## krp1 – Dibasic-processing endoprotease in Schizosaccharomyces pombe

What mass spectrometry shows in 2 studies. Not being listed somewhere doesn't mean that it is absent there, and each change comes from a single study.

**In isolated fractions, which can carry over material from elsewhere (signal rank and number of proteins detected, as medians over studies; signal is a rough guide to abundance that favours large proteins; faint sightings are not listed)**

cultured cells, culture medium	#140 of 2800 (1 study)

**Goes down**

phosphate-free medium for 8 h vs before starvation [Schizosaccharomyces pombe whole-cell lysates]: 1.4×
phosphate-free medium for 12 h vs before starvation [Schizosaccharomyces pombe whole-cell lysates]: 1.5×
phosphate-free medium for 24 h vs before starvation [Schizosaccharomyces pombe whole-cell lysates]: 1.8×